== Rattus norvegicus Fgf12 – Fibroblast growth factor 12 [P61150] ==

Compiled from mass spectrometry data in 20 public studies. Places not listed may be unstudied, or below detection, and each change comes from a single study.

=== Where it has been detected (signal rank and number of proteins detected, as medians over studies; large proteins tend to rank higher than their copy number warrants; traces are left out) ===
* lateral septum; no. 940 of 3800 (1 study)
* brain; no. 1200 of 3500 (5 studies, 1000 to 2000)
* cerebellum molecular layer; no. 1500 of 5100 (1 study)
* neocortex; no. 1400 of 3300 (1 study)
* cerebellar white matter; no. 1700 of 4900 (1 study)
* hippocampus; no. 1700 of 4400 (6 studies, 1200 to 2100)
* frontal cortex; no. 2200 of 5800 (2 studies, 2000 to 2400)
* spinal cord; no. 2500 of 6200 (3 studies, 1600 to 3000)
* neurointermediate lobe of pituitary; no. 3100 of 7000 (1 study)
* trigeminal ganglion; no. 2800 of 4800 (1 study)

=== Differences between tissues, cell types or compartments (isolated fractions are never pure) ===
* liver vs brain — Rattus norvegicus — quantified only in brain (n=8, technical repeats)